# uup, ATP-binding protein Uup in Pseudomonas putida [Q88L06]

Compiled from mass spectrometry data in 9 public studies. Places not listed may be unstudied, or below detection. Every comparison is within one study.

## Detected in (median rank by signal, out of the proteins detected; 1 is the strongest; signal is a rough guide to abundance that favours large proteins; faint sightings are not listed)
  cultured cells; no. 670 of 2100 (9 studies, middle half 510 to 790)

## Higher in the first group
  engineered Pseudomonas putida KT2440 strain grown in M9 minimal medium | p-coumarate added to D-alanine and L-malate vs D-alanine and L-malate alone | 1.8x (n=3)

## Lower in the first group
  Pseudomonas putida KT2440 CRISPRi strains engineered for isoprenol production | CRISPRi PP_0368+PP_0812+PP_0813+PP_0815 vs control strain | 1.5x (n=3)
  Pseudomonas putida KT2440 CRISPRi strains engineered for isoprenol production | CRISPRi PP_0751+PP_4192 vs control strain | 1.7x (n=3)
  Pseudomonas putida KT2440 CRISPRi strains engineered for isoprenol production | CRISPRi PP_0813+PP_0814+PP_0815 vs control strain | 2.1x (n=3)
  Pseudomonas putida KT2440 CRISPRi strains engineered for isoprenol production | CRISPRi PP_0814+PP_0815+PP_1506 vs control strain | 1.7x (n=3)

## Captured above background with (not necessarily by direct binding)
  Pseudomonas putida KT2440 cells labeled in situ and enriched on streptavidin | PQQ2 probe vs native PQQ | 2.6x (n=4)